# Gallus gallus FARSA (Phenylalanine--tRNA ligase alpha subunit) [Q5ZJQ2]

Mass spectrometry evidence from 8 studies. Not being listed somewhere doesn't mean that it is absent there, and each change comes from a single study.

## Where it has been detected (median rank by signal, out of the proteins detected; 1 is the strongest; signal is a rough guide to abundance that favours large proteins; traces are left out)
- DT40 cells [no. 330 of 5100 (2 studies, 290 to 380)]
- midbrain [no. 460 of 5800 (1 study)]
- skeletal muscle [no. 430 of 1000 (1 study)]
- liver [no. 940 of 3300 (2 studies, 520 to 1400)]
- chondrogenic micromass culture [no. 1400 of 5900 (1 study)]
- breast muscle [no. 890 of 1300 (1 study)]
- bursa of Fabricius (Gallus gallus with Reticuloendotheliosis virus) [no. 1900 of 5600 (1 study)]

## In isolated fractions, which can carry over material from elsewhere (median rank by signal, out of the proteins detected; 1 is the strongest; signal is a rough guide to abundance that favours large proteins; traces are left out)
- DT40 cells, chromatin [no. 1300 of 4200 (1 study)]

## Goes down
- day 15 vs day 1 of chondrogenic culture — chondrogenic micromass cultures from chicken embryonic limb bud chondroprogenitor cells — 1.9-fold (n=3)